**BAG3 (BAG3 protein) in Bos taurus**

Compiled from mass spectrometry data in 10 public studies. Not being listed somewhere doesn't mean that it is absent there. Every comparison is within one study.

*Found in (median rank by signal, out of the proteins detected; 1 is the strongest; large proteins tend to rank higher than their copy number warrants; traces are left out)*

MDBK cells (Bos taurus with Caprine alphaherpesvirus 1) [no. 440 of 3100 (1 study)]
MDBK cells [no. 460 of 3100 (1 study)]
skeletal muscle [no. 270 of 940 (1 study)]
arcuate nucleus [no. 980 of 4300 (1 study)]
rumen epithelium [no. 920 of 3000 (1 study)]
testis [no. 1300 of 4400 (1 study)]
granulosa cells [no. 1300 of 4100 (1 study)]
anterior pituitary [no. 2000 of 3800 (1 study)]
kidney [no. 2600 of 5200 (1 study)]
myoblasts [no. 2500 of 4800 (1 study)]

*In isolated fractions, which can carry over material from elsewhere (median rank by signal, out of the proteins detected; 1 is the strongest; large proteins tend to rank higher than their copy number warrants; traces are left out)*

oviduct, decellularized extracellular matrix [no. 410 of 2500 (1 study)]

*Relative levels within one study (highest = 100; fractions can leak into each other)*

oviduct decellularized extracellular matrix 100, endometrium decellularized extracellular matrix 47, ovarian medulla decellularized extracellular matrix 41, ovarian cortex decellularized extracellular matrix 27

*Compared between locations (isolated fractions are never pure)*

Bos taurus decellularized extracellular matrix; endometrium vs oviduct: 2.1-fold lower (n=10)